VMO1 (Vitelline membrane outer layer protein 1 homolog), Homo sapiens

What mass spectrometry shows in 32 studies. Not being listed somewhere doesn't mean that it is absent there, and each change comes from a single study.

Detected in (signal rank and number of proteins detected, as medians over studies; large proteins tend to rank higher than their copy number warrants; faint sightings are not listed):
urine: #69 of 970 (13 studies, middle half 59 to 99)
sputum: #550 of 1800 (3 studies, 340 to 960)
nasal secretions: #680 of 1400 (1 study)
amniotic fluid: #820 of 1700 (2 studies, 680 to 940)
tear fluid: #1300 of 2400 (3 studies, 1000 to 1900)
bronchoalveolar lavage fluid: #3200 of 4600 (1 study)

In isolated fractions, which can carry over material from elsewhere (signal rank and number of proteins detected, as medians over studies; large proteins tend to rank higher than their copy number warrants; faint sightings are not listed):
nasal epithelial cells, mucus: #150 of 4000 (1 study)
bronchial epithelial cells, mucus: #240 of 4000 (1 study)
urine, extracellular vesicles: #150 of 1400 (6 studies, 13 to 250)

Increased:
about 31-33 weeks vs about 20 weeks of gestation — albumin-depleted amniotic fluid from pregnant women — 2.8× (n=7)
about 31-33 weeks vs about 26 weeks of gestation — albumin-depleted amniotic fluid from pregnant women — 1.9× (n=7)
term vs second trimester gestation — extracellular vesicles isolated from human amniotic fluid — 2.4× (n=6)

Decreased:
CKD stage 3 vs healthy controls — urine of adult people — 5.7× (n=6)
CKD stage 5 vs healthy controls — urine of adult people — 26× (n=6)
CKD stage 5 vs CKD stage 1 — urine of adult people — 13× (n=9)